PC 20:0_22:5

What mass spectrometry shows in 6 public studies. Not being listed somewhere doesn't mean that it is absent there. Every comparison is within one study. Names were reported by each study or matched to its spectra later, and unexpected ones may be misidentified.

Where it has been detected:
• liver (Mus musculus)	2 studies
• MCF-7 cells (Homo sapiens)	1 study
• liver tumor (Mus musculus)	1 study
• bone marrow-derived macrophages (Mus musculus)	1 study
• white adipose tissue (Myotis lucifugus)	1 study

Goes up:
• plasma of wild male Mozambique tilapia; pansteatitis-affected vs healthy, in males: 3× (n=13)
• bone marrow-derived macrophages from mice; LPS plus IFNγ vs untreated: 1.6× (n=4)